# rsd1 RNA-binding protein rsd1 in Schizosaccharomyces pombe [O13845]

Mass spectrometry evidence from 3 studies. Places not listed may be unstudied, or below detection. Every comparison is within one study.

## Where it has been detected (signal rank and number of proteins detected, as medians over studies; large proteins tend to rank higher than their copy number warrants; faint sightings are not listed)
* cultured cells | no. 820 of 1200 (1 study)

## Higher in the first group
* fission yeast p41-nmt1:slp1 cells grown in EMM | thiamine (3 h, slp1 repression) vs no thiamine (3 h) | 1.5× (n=4)

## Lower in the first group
* Schizosaccharomyces pombe whole-cell lysates | phosphate-free medium for 12 h vs before starvation | 1.8×
* Schizosaccharomyces pombe whole-cell lysates | phosphate-free medium for 24 h vs before starvation | 2×